== Malate dehydrogenase (LOC100273428), Zea mays ==

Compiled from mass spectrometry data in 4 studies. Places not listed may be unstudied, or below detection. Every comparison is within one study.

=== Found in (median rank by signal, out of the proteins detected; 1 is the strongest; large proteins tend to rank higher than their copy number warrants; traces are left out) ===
- embryo	no. 190 of 1700 (1 study)
- leaf	no. 260 of 1400 (2 studies, 220 to 300)
- callus	no. 280 of 1400 (1 study)
- root	no. 490 of 1000 (3 studies, 330 to 1400)

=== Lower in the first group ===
- callus induced from mature embryo (one month) vs mature embryo, in callus induced in culture from mature zygotic embryos of maize Tuxpeño VS-535 vs mature zygotic embryos of maize Tuxpeño VS-535: 1.9× (n=3)
- PEG osmotic stress vs control in sensitive line, in leaves of popcorn maize seedlings of the osmotic-sensitive inbred line 1877-3: 1.7× (n=3)